# CML50 – Probable calcium-binding protein CML50, Arabidopsis thaliana

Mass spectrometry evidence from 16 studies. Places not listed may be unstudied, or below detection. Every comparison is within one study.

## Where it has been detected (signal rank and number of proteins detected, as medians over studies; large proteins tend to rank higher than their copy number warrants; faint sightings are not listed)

- root — rank 1300 of 6200 (2 studies, 1200 to 1500)
- seed — rank 2200 of 7800 (1 study)
- whole plant — rank 2800 of 8500 (2 studies, 2200 to 3300)
- shoot — rank 2200 of 5200 (2 studies, 1900 to 2500)
- seedling — rank 2700 of 6200 (4 studies, 1300 to 3300)
- leaf — rank 2000 of 3000 (3 studies, 510 to 2100)
- leaf epidermis (Arabidopsis thaliana with Fusarium graminearum) — rank 2500 of 3600 (1 study)

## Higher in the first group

- Cvi-0 vs Col-0, imbibed seeds, polysomal fraction [seeds of Arabidopsis thaliana accession Cvi-0 vs seeds of Arabidopsis thaliana accession Col-0]: 4.4-fold (n=3)

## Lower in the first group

- nitrogen starvation vs control with nitrogen [Arabidopsis thaliana Col-0 plants]: 2.4-fold (n=4)
- nitrogen starvation vs control with nitrogen, in atg7 knockout [Arabidopsis thaliana plants]: 2-fold (n=4)

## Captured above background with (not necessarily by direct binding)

- MKK2-TurboID pull-down vs TurboID alone [streptavidin-enriched biotinylated proteins from aerial parts of estradiol-induced transgenic Arabidopsis thaliana plants]: 12-fold (n=3)
- BIN2-YFP-TurboID vs YFP-YFP-TurboID proximity labeling [transgenic Arabidopsis thaliana seedlings expressing TurboID fusions, grown 16 days on 14N or 15N medium]: 2.7-fold (n=2)